== Cer 19:0;O2/24:2 ==

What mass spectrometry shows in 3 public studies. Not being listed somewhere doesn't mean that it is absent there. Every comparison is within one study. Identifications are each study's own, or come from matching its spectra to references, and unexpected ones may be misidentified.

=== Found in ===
lung (Mus musculus) — 1 study
lung (Mus musculus with Mycobacterium tuberculosis) — 1 study
liver (Mus musculus) — 1 study

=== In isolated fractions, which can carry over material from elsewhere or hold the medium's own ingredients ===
skeletal muscle, mitochondria (Mus musculus) — 1 study